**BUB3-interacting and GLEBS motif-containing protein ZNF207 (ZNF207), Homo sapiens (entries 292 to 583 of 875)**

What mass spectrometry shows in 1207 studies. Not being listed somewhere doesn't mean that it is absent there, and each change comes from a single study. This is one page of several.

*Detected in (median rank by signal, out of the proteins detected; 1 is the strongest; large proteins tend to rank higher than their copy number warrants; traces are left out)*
* PSN1 cells: rank 1800 of 8900 (1 study)
* HUVEC: rank 1500 of 6300 (6 studies, 1200 to 2000)
* PEO1 cells: rank 1500 of 6300 (1 study)
* patient-derived tumoroids: rank 1600 of 6600 (1 study)
* medulloblastoma tumor: rank 1800 of 8300 (1 study)
* BEAS-2B cells: rank 1400 of 5100 (2 studies, 1000 to 1800)
* RCC4 cells: rank 1600 of 6300 (1 study)
* epidermis: rank 1000 of 2600 (1 study)
* WaGa cells (Homo sapiens with Merkel cell polyomavirus): rank 1300 of 4200 (1 study)
* U1 cells (Homo sapiens with Human immunodeficiency virus 1): rank 1600 of 6400 (1 study)
* lung: rank 1700 of 7300 (4 studies, 1300 to 3500)
* pancreatic islets: rank 1400 of 4700 (3 studies, 1000 to 2000)
* LNCaP cells: rank 1500 of 6000 (7 studies, 670 to 1700)
* HMy2.C1R cells: rank 1800 of 7700 (1 study)
* MKN cells: rank 950 of 2200 (1 study)
* LN-229 cells: rank 1100 of 2900 (1 study)
* MD55A3 cells: rank 1800 of 7700 (1 study)
* blastocyst: rank 1500 of 5800 (1 study)
* 1BR3-hTERT cells: rank 1700 of 7400 (1 study)
* NCM460 cells: rank 750 of 1300 (1 study)
* pericytes: rank 1600 of 6500 (1 study)
* RPE1 cells: rank 1400 of 4600 (3 studies, 1300 to 1600)
* peripheral blood leukocytes: rank 1300 of 4100 (1 study)
* fibroblasts (Homo sapiens with Human betaherpesvirus 5): rank 1700 of 6900 (1 study)
* LS174T cells: rank 1400 of 4700 (2 studies, 1100 to 1700)
* RC-K8 cells: rank 1800 of 7800 (1 study)
* neuroblastoma cells: rank 1100 of 2700 (2 studies, 600 to 1500)
* brain microvascular endothelial cells: rank 1400 of 4900 (5 studies, 1100 to 1900)
* H4 neuroglioma cells: rank 1200 of 3500 (1 study)
* OCI-Ly1 cells: rank 1800 of 7900 (1 study)
* conventional CD4+ T cells: rank 1100 of 3000 (1 study)
* GAMG cells: rank 1700 of 7000 (2 studies, 1400 to 2100)
* skull: rank 1500 of 5100 (1 study)
* cardiac organoids: rank 1500 of 5200 (2 studies, 1300 to 1700)
* SNU-423 cells: rank 1700 of 6600 (1 study)
* head and neck squamous cell carcinoma tumor: rank 2000 of 9200 (1 study)
* PC-3 and PC-3M cells: rank 1100 of 2600 (1 study)
* iPSC-derived astrocytes (Homo sapiens with JC polyomavirus): rank 1800 of 7600 (1 study)
* Burkitt lymphoma tumor: rank 1500 of 4900 (1 study)
* thrombus: rank 1000 of 2300 (1 study)
* A549 cells (Homo sapiens with Human adenovirus C serotype 5): rank 1600 of 5600 (1 study)
* gastric cancer cell lines: rank 1800 of 7500 (1 study)
* differentiated neural progenitor cells: rank 1600 of 5900 (1 study)
* DLD-1 cells: rank 1300 of 3800 (9 studies, middle half 950 to 1300)
* brain organoids (Homo sapiens with Oropouche virus): rank 1500 of 5200 (1 study)
* KGN cells: rank 1400 of 4100 (3 studies, 810 to 1500)
* HaCaT cells (Homo sapiens with Human alphaherpesvirus 1): rank 1600 of 5800 (1 study)
* dermal microvascular endothelial cells: rank 1700 of 6700 (2 studies, 920 to 2600)
* BJ-5ta cells: rank 1700 of 6400 (1 study)
* iPSC-derived endothelial cells: rank 1800 of 6700 (1 study)
* H9 embryonic stem cells: rank 1400 of 4600 (1 study)
* WM239A cells: rank 1800 of 7200 (1 study)
* induced hepatocytes: rank 1600 of 5900 (1 study)
* colon: rank 1400 of 4400 (5 studies, 1300 to 2700)
* LS180 cells: rank 2300 of 11000 (1 study)
* iPSC-derived microglia: rank 1800 of 6700 (2 studies, 1700 to 1900)
* 293T cells: rank 1600 of 5400 (2 studies, 930 to 2300)
* podocytes: rank 1200 of 2900 (1 study)
* tumor pericytes: rank 1600 of 5600 (1 study)
* SCC61 cells: rank 1300 of 3300 (1 study)
* AGS cells: rank 1600 of 5300 (3 studies, 1200 to 1700)
* pericytes (Homo sapiens with Human immunodeficiency virus 1 with Severe acute respiratory syndrome coronavirus 2): rank 1800 of 6500 (1 study)
* WPMY-1 cells: rank 1200 of 3100 (1 study)
* PC-3 cells: rank 1800 of 6400 (9 studies, middle half 1200 to 1900)
* THP-1 macrophages: rank 1500 of 4800 (9 studies, middle half 970 to 1600)
* spleen: rank 1300 of 3200 (1 study)
* vertebra: rank 1700 of 5700 (1 study)
* pelvis: rank 1600 of 5400 (1 study)
* T2 cells: rank 1500 of 4700 (1 study)
* skin fibroblasts: rank 1500 of 4300 (8 studies, middle half 1200 to 1600)
* CHLA-266 cells: rank 1200 of 2700 (1 study)
* liver sinusoidal endothelial cells: rank 1900 of 6800 (1 study)
* glioblastoma cells: rank 1600 of 5000 (6 studies, 1000 to 1800)
* triple-negative breast cancer cells: rank 1100 of 2300 (1 study)
* N/TERT keratinocytes: rank 1500 of 4700 (1 study)
* pericytes (Homo sapiens with Severe acute respiratory syndrome coronavirus 2): rank 1800 of 6500 (1 study)
* neural stem cell spheroids: rank 1200 of 2600 (1 study)
* U251 cells: rank 1700 of 5400 (3 studies, 1200 to 1900)
* SF188 cells: rank 1200 of 2800 (1 study)
* colon organoids: rank 1300 of 3300 (3 studies, 1100 to 1700)
* SU-DIPGXIII cells: rank 1200 of 2600 (1 study)
* glioma stem cells: rank 1900 of 7000 (3 studies, 840 to 3700)
* HFF-1 cells: rank 1700 of 5400 (3 studies, 1500 to 1900)
* TT cells: rank 2100 of 8100 (1 study)
* HEL cells: rank 1700 of 5500 (1 study)
* iPSC-derived midbrain dopaminergic neurons: rank 1900 of 6800 (2 studies, 1800 to 2000)
* NUGC cells: rank 1100 of 2200 (1 study)
* ovarian tumor: rank 2000 of 7300 (3 studies, 1300 to 2700)
* colorectal cancer organoids: rank 1800 of 6200 (3 studies, 760 to 2000)
* SUIT-2 cells: rank 1100 of 2300 (2 studies, 1000 to 1200)
* OE33 cells: rank 1600 of 4600 (2 studies, 1500 to 1600)
* CD3+ T cells: rank 1300 of 3100 (1 study)
* Huh-7 Lunet cells: rank 1200 of 2700 (1 study)
* HGEK-16 gingival keratinocytes (Homo sapiens with Aggregatibacter actinomycetemcomitans): rank 1300 of 3300 (1 study)
* olfactory mucosa: rank 1300 of 3300 (1 study)
* H1688 cells: rank 1100 of 2200 (1 study)
* enteroids: rank 1900 of 6300 (1 study)
* iPSC-derived astrocytes: rank 1900 of 6800 (4 studies, 1200 to 2900)
* HGEK-16 gingival keratinocytes: rank 1300 of 3100 (1 study)
* AC16 cells (Homo sapiens with Severe acute respiratory syndrome coronavirus 2): rank 1500 of 4400 (1 study)
* CD34+ hematopoietic stem/progenitor cells: rank 2000 of 7000 (1 study)
* THP-1 cells (Homo sapiens with Mycobacterium marinum): rank 1300 of 3100 (1 study)
* HK-2 cells (Homo sapiens with Severe acute respiratory syndrome coronavirus 2): rank 1600 of 4300 (1 study)
* RPTEC/TERT1 cells: rank 1400 of 3300 (2 studies, 1100 to 1600)
* NCI-H660 cells: rank 2300 of 9500 (1 study)
* HGEK-16 gingival keratinocytes (Homo sapiens with Aggregatibacter aphrophilus with Aggregatibacter actinomycetemcomitans): rank 1400 of 3300 (1 study)
* acute myeloid leukemia cells: rank 1600 of 4300 (1 study)
* BT40 cells: rank 1600 of 4600 (1 study)
* TEX cells: rank 2000 of 6800 (1 study)
* SK-MEL-28 cells: rank 2000 of 7000 (2 studies, 1800 to 2200)
* mammary epithelial and breast cancer cell lines: rank 1600 of 4300 (1 study)
* C3A cells: rank 1400 of 3400 (1 study)
* low-density neutrophils: rank 1400 of 3200 (1 study)
* CD4+CCR6+ T cells: rank 1700 of 5000 (1 study)
* HFF-1 cells (Homo sapiens with Human betaherpesvirus 5): rank 1700 of 5100 (1 study)
* HFE cells: rank 990 of 1700 (1 study)
* OECM-1 cells: rank 2000 of 6700 (1 study)
* PNT1A cells: rank 1800 of 5300 (1 study)
* dermal lymphatic endothelial cells: rank 1600 of 4600 (1 study)
* iPSC-derived cortical neurons: rank 1800 of 5500 (2 studies, 1000 to 2600)
* MDA-MB-231 cells: rank 1600 of 4500 (33 studies, middle half 1200 to 2000)
* NB1 cells: rank 2200 of 8300 (2 studies, 790 to 3700)
* T47D cells: rank 1600 of 4300 (8 studies, middle half 910 to 1900)
* HK-2 cells: rank 1700 of 4600 (2 studies, 1600 to 1700)
* RPMI-8226 cells: rank 1900 of 6200 (2 studies, 740 to 3100)
* transplanted colon organoids: rank 1700 of 4700 (1 study)
* B cells: rank 1600 of 4400 (2 studies, 650 to 2600)
* astrocytes: rank 1700 of 4800 (2 studies, 1100 to 2300)
* kidney: rank 1800 of 5200 (2 studies, 830 to 2700)
* lung airway cells: rank 950 of 1500 (1 study)
* adipose tissue mast cells: rank 1300 of 3000 (1 study)
* jejunal enterocytes: rank 1900 of 6200 (1 study)
* ileum: rank 1500 of 3500 (1 study)
* bronchoalveolar lavage fluid: rank 1700 of 4600 (1 study)
* Panc 10.05 cells: rank 1800 of 5500 (1 study)
* UM-UC-3 cells: rank 1600 of 4100 (2 studies, 1300 to 1900)
* fibroblasts: rank 2100 of 6800 (5 studies, 870 to 4600)
* monocyte-derived macrophages: rank 1900 of 5700 (6 studies, 1500 to 2400)
* SK-MEL-239 cells: rank 1700 of 4700 (1 study)
* HBLAK cells: rank 1200 of 2400 (1 study)
* 3D bone model: rank 1500 of 3300 (1 study)
* Calu-3 cells: rank 2200 of 7400 (2 studies, 820 to 3500)
* amniotic fluid cells: rank 1300 of 2700 (1 study)
* WI-38 cells: rank 1300 of 2500 (1 study)
* OE19 cells: rank 1400 of 3200 (1 study)
* 293T cells (Homo sapiens with Severe acute respiratory syndrome coronavirus 2): rank 2200 of 7600 (1 study)
* BT-549 cells: rank 1700 of 4800 (3 studies, 1700 to 3400)
* nasal epithelium ALI culture: rank 1700 of 4300 (1 study)
* HGEK-16 gingival keratinocytes (Homo sapiens with Aggregatibacter aphrophilus): rank 1500 of 3300 (1 study)
* pancreas: rank 2000 of 6300 (2 studies, 1400 to 2600)
* testis: rank 1900 of 5700 (1 study)
* monocytes (Homo sapiens with Zika virus): rank 1400 of 2800 (1 study)
* NCI-H1650 cells: rank 1500 of 3300 (1 study)
* ECRF24 cells: rank 1500 of 3300 (1 study)
* choroid plexus organoids: rank 2000 of 6300 (1 study)
* MDA-MB-468 cells: rank 1900 of 5600 (5 studies, 1700 to 3200)
* jejunal enteroids: rank 2100 of 6700 (1 study)
* nasal epithelium ALI culture (Homo sapiens with Severe acute respiratory syndrome coronavirus 2): rank 1700 of 4300 (1 study)
* pancreatic duct-like organoids: rank 1800 of 5200 (2 studies, 1600 to 2100)
* skull bone marrow: rank 1700 of 4300 (1 study)
* Capan-2 cells: rank 1500 of 3600 (2 studies, 1100 to 1900)
* gingival fibroblasts (Homo sapiens with Human alphaherpesvirus 1): rank 1900 of 5200 (1 study)
* Caco-2 cells: rank 1800 of 4900 (6 studies, 1000 to 3500)
* SNU-C5 cells (Homo sapiens with Escherichia coli): rank 2500 of 9100 (1 study)
* blood neutrophils: rank 1600 of 4000 (7 studies, 680 to 2400)
* skin mast cells: rank 1400 of 2900 (1 study)
* monocytes: rank 1400 of 2900 (4 studies, 860 to 1800)
* lung tumor: rank 1800 of 4700 (5 studies, 1300 to 3000)
* breast cell lines: rank 1300 of 2300 (1 study)
* MOLT-4 cells: rank 2000 of 5600 (2 studies, 1100 to 2800)
* Hs 766T cells: rank 1300 of 2400 (2 studies, 1100 to 1500)
* colorectal tumor: rank 1900 of 5100 (4 studies, 1500 to 2100)
* TIG-3 cells: rank 2200 of 6700 (1 study)
* HFFF-TERT fibroblasts (Homo sapiens with Human betaherpesvirus 5): rank 2200 of 7000 (2 studies, 1800 to 2600)
* teratoma: rank 1500 of 3400 (1 study)
* SNU-C5 cells: rank 2400 of 8000 (1 study)
* cardiac fibroblasts: rank 1700 of 3900 (1 study)
* GP2d cells: rank 2100 of 6200 (1 study)
* esophagus: rank 1800 of 4600 (4 studies, 1000 to 2300)
* bone marrow mesenchymal stromal cells: rank 1900 of 4800 (2 studies, 1400 to 2300)
* metastatic pancreatic ductal adenocarcinoma tumor: rank 2200 of 7000 (1 study)
* low-grade serous ovarian carcinoma cell lines: rank 2000 of 5500 (1 study)
* breast: rank 2100 of 5900 (3 studies, 1300 to 4000)
* astrocytes (Homo sapiens with Human immunodeficiency virus 1 with Severe acute respiratory syndrome coronavirus 2): rank 2000 of 5600 (1 study)
* olfactory neuroepithelial cells: rank 1500 of 2900 (1 study)
* cerebellar cortex: rank 1000 of 1500 (1 study)
* skin: rank 1700 of 4100 (6 studies, 1300 to 2100)
* thyroid gland: rank 1700 of 4100 (2 studies, 1300 to 2200)
* SW480 and SW620 cells: rank 1600 of 3700 (1 study)
* air-liquid interface bronchial epithelial cultures (Homo sapiens with Rhinovirus C): rank 1200 of 1900 (1 study)
* bone marrow leukemic blasts: rank 1300 of 2200 (1 study)
* colon submucosa/wall: rank 1500 of 3000 (1 study)
* cortical organoids: rank 1900 of 4900 (4 studies, 1200 to 2400)
* MUTZ-3 cells: rank 1800 of 4200 (1 study)
* A673 cells: rank 2100 of 5900 (2 studies, 1800 to 2400)
* esophageal epithelium: rank 1400 of 2500 (1 study)
* HPAC cells: rank 1400 of 2400 (3 studies, 1300 to 2100)
* limbal epithelial stem cells: rank 1800 of 4100 (1 study)
* pancreatic neuroendocrine neoplasm: rank 2300 of 7000 (1 study)
* BT-20 cells: rank 2200 of 6000 (2 studies, 1600 to 2700)
* endothelial cells: rank 1400 of 2700 (2 studies, 530 to 2300)
* anterior lens capsule: rank 2100 of 5500 (1 study)
* cancer cell lines: rank 2300 of 6900 (2 studies, 480 to 4200)
* fibroblasts (Homo sapiens with human cytomegalovirus): rank 2300 of 6600 (1 study)
* dental pulp stem cells: rank 1800 of 4400 (1 study)
* intestinal organoid monolayers (Homo sapiens with microbial community): rank 2200 of 6300 (1 study)
* H4 cells: rank 2000 of 5100 (1 study)
* trophoblast stem cells: rank 2000 of 5200 (2 studies, 1100 to 3000)
* astrocytes (Homo sapiens with Severe acute respiratory syndrome coronavirus 2): rank 2100 of 5600 (1 study)
* iPSC-derived macrophages: rank 1900 of 4500 (4 studies, 1500 to 2100)
* cholangiocytes: rank 2500 of 7500 (1 study)
* HMEC-1 cells: rank 1600 of 3300 (1 study)
* ChiPS4 cells: rank 1800 of 3900 (1 study)
* ARPE-19 cells: rank 2300 of 6600 (2 studies, 1100 to 3500)
* oral squamous cell carcinoma: rank 1900 of 4600 (1 study)
* SCaBER cells: rank 2100 of 5400 (1 study)
* HSMM-C3 cells: rank 1800 of 4100 (1 study)
* AsPC-1 cells: rank 1800 of 4000 (3 studies, 1400 to 2400)
* ReN-derived astrocytes: rank 1400 of 2300 (1 study)
* pancreatic β-like cell spheroids: rank 1400 of 2400 (1 study)
* brain: rank 2100 of 5100 (3 studies, 2000 to 2800)
* SW1463 cells: rank 2700 of 8600 (1 study)
* tumor interstitial fluid: rank 1400 of 2200 (1 study)
* pancreatic tumor epithelium: rank 1600 of 3200 (1 study)
* naive pluripotent stem cells: rank 1900 of 4300 (1 study)
* granulosa cells: rank 2000 of 4600 (3 studies, 870 to 2200)
* stratum corneum: rank 1700 of 3500 (1 study)
* monocyte-derived dendritic cells: rank 1400 of 2100 (1 study)
* GSC456 glioblastoma stem cells: rank 2500 of 7000 (1 study)
* Calu-3 cells (Homo sapiens with Severe acute respiratory syndrome coronavirus 2): rank 2500 of 7400 (4 studies, 840 to 3500)
* Huh7 cells (Homo sapiens with SARS coronavirus): rank 2400 of 6500 (1 study)
* alveolar type 2 epithelial cells: rank 1500 of 2600 (1 study)
* meibomian gland carcinoma cells: rank 1800 of 3800 (1 study)
* primary hepatocytes: rank 2200 of 5400 (2 studies, 1800 to 2500)
* synovial fibroblasts: rank 1900 of 4100 (2 studies, 1300 to 2400)
* rectal cancer: rank 1900 of 4000 (1 study)
* 786-O cells: rank 1300 of 1900 (2 studies, 1100 to 1500)
* T-ALL cells: rank 2600 of 7500 (1 study)
* Huh7 cells (Homo sapiens with Severe acute respiratory syndrome coronavirus 2): rank 2300 of 5900 (2 studies, 2000 to 2600)
* OKF6/TERT1 cells: rank 1900 of 4100 (1 study)
* vertebra bone marrow: rank 2200 of 5400 (1 study)
* KMS-34 cells: rank 2000 of 4700 (1 study)
* keratinocytes: rank 1900 of 4100 (6 studies, 1100 to 2200)
* HPDE cells: rank 1500 of 2500 (1 study)
* COR-L24 cells: rank 2800 of 8500 (1 study)
* Caco-2 cells (Homo sapiens with Severe acute respiratory syndrome coronavirus 2): rank 2200 of 5100 (4 studies, 1700 to 3600)
* MDA-MB-435 cells: rank 1400 of 2000 (1 study)
* bronchial epithelial cells (Homo sapiens with Severe acute respiratory syndrome coronavirus 2): rank 2200 of 5400 (1 study)
* myoblasts: rank 1600 of 2700 (2 studies, 1100 to 2100)
* CFPAC-1 cells: rank 1400 of 2100 (1 study)
* K029A cells: rank 2400 of 6300 (1 study)
* urothelial cells: rank 2700 of 7500 (1 study)
* iPSC-derived dopaminergic neurons: rank 2900 of 8800 (1 study)
* bile duct: rank 2100 of 4600 (1 study)
* LM3 cells: rank 2200 of 5300 (1 study)
* HFFF2 cells (Homo sapiens with Human betaherpesvirus 5): rank 2500 of 6800 (1 study)
* SK-N-SH cells (Homo sapiens with Severe acute respiratory syndrome coronavirus 2): rank 2100 of 4600 (1 study)
* cytotrophoblast progenitor cells: rank 1700 of 2900 (1 study)
* trophectoderm stem cells: rank 1700 of 3000 (1 study)
* HFFF-TERT fibroblasts: rank 2600 of 6900 (2 studies, 2300 to 2800)
* neutrophils: rank 1700 of 3000 (4 studies, 1000 to 1800)
* bronchial epithelial cells (Homo sapiens with Severe acute respiratory syndrome-related coronavirus): rank 2300 of 5400 (1 study)
* urothelial tumor cells: rank 1900 of 3700 (1 study)
* dermal fibroblasts: rank 2400 of 5700 (9 studies, middle half 1400 to 2600)
* placental villi (Homo sapiens with Zika virus): rank 1800 of 3200 (1 study)
* hepatic stellate cells: rank 2500 of 6400 (1 study)
* urinary bladder: rank 2100 of 4600 (1 study)
* HepAD38 cells: rank 2100 of 4400 (1 study)
* valve interstitial cells: rank 2700 of 7600 (1 study)
* adipose-derived stem cells: rank 1800 of 3100 (1 study)
* bone marrow mesenchymal progenitor cells: rank 1900 of 3500 (1 study)
* HFFF2 cells: rank 2600 of 6700 (1 study)
* A1847 cells: rank 2100 of 4400 (1 study)
* foreskin fibroblasts: rank 1700 of 3000 (3 studies, 1400 to 2300)
* THP-1 macrophages (Homo sapiens with Vaccinia virus): rank 2700 of 7200 (1 study)
* urothelial cells (Homo sapiens with BK polyomavirus): rank 2800 of 7500 (1 study)
* high-grade glioma: rank 2200 of 4600 (1 study)
* jejunal mucosa: rank 2600 of 6400 (1 study)
* SK-N-SH cells: rank 1800 of 3300 (1 study)
* bone marrow mesenchymal stem cells: rank 2100 of 4400 (2 studies, 1000 to 3200)
* C-28/I2 cells: rank 2000 of 3800 (1 study)
* Ishikawa cells: rank 2400 of 5400 (2 studies, 1300 to 3400)
* bronchial epithelial cells: rank 2200 of 4600 (2 studies, 2000 to 2300)
* HFFF-TERT fibroblasts (Homo sapiens with Vaccinia virus): rank 2700 of 6900 (2 studies, 2500 to 2900)
* A549-hACE2 cells: rank 2700 of 6700 (1 study)
* bone marrow plasma cells: rank 2300 of 4900 (2 studies, 1500 to 3100)
* colon mucosa: rank 2100 of 4200 (3 studies, 1500 to 2200)
* HPAF-II cells: rank 2000 of 3800 (2 studies, 1400 to 2600)
* iPSC-derived neuronal cells: rank 2900 of 7600 (1 study)
* epithelial cells: rank 1800 of 2900 (1 study)
* HPNE cells: rank 2300 of 4900 (1 study)
* renal proximal tubular epithelial cells: rank 2900 of 7500 (1 study)